**Putative phosphoric monoester hydrolase (orf19.9809), Candida albicans [A0A1D8PHU6]**

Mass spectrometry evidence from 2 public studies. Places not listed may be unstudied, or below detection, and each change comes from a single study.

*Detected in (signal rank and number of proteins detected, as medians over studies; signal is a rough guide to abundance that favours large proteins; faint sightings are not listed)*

* cultured cells | no. 390 of 3300 (1 study)
* bone marrow-derived macrophages (Mus musculus with Candida albicans) | no. 3000 of 9300 (1 study)

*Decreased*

* Lee medium vs YNB minimal medium, in Candida albicans SC5314 cells: 1.6x (n=4)
* Spider medium vs YNB minimal medium, in Candida albicans SC5314 cells: 3.6x (n=4)